## Metabolites identified in the brain of pregnant mice at embryonic day 17.5

Brains were collected from pregnant mice at day 17.5 of gestation, and their small molecules were identified by untargeted LC-MS/MS with spectral library matching. The dams were part of a maternal immune activation study and were injected with the viral mimic poly(I:C) or with saline. Some dams also received the antibiotic streptomycin to deplete their gut bacteria. The list pools all of these conditions.

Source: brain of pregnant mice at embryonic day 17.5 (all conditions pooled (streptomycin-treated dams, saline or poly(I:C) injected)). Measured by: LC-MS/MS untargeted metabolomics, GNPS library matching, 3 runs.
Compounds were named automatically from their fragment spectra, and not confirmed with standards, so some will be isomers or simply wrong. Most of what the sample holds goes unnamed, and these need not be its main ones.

compound,runs_seen_in
Glutamic acid,3/3
Inosine,3/3
N6-Succinyladenosine,3/3
N6-Succinyl-AMP,2/3
Pantothenic acid,2/3

Pantothenic acid (vitamin B5) is the precursor of coenzyme A. N6-succinyl-AMP is an intermediate of purine synthesis, and N6-succinyladenosine is its dephosphorylated form.